# TGGT1_214290, DJ-1 family protein, Toxoplasma gondii

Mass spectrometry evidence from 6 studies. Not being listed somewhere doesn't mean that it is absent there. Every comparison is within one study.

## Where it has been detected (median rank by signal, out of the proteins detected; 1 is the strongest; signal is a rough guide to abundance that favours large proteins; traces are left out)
cultured cells [rank 230 of 2600 (1 study)]
tachyzoites [rank 360 of 4400 (3 studies, 240 to 680)]

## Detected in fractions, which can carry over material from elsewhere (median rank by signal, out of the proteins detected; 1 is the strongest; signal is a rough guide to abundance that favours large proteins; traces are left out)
tachyzoites, vesicle-depleted supernatant [rank 84 of 510 (1 study)]

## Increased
cultured human cells; Toxoplasma gondii infection vs uninfected: quantified only in infected (n=6)